BT_1924 – Putative metal-dependent hydrolase, Bacteroides thetaiotaomicron

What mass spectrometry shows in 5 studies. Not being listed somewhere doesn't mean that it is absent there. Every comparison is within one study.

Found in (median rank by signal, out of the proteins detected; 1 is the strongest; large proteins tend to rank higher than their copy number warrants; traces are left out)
• cultured cells; #600 of 1900 (3 studies, 560 to 1300)
• cultured cells (Bacteroides thetaiotaomicron with Agathobacter rectalis); #1200 of 2000 (1 study)

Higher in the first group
• glucose-6-phosphate dehydrogenase (BT1221) deletion vs wild type, in outer membrane vesicles from cultures of Bacteroides thetaiotaomicron VPI-5482: quantified only in G6PDH deletion (n=5)
• BT1221 (G6PDH) deletion vs wild type, in whole cells of Bacteroides thetaiotaomicron VPI-5482: 3.5× (n=6)
• rokA (glucokinase) deletion vs wild type, in whole cells of Bacteroides thetaiotaomicron VPI-5482: 4.1× (n=5)
• rokA deletion in ppGpp0 background vs ppGpp0 alone, in whole cells of Bacteroides thetaiotaomicron VPI-5482: 2.3× (n=6)

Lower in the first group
• mucin vs glucose as sole carbon source, in Bacteroides thetaiotaomicron VPI-5482 cultures in minimal medium: 1.9× (n=3)
• soy protein vs glucose as sole carbon source, in Bacteroides thetaiotaomicron VPI-5482 cultures in minimal medium: 2.9× (n=3)
• yeast protein vs glucose as sole carbon source, in Bacteroides thetaiotaomicron VPI-5482 cultures in minimal medium: 2.1× (n=3)
• ppGpp0 in rokA deletion vs rokA deletion alone, in whole cells of Bacteroides thetaiotaomicron VPI-5482: 1.6× (n=5)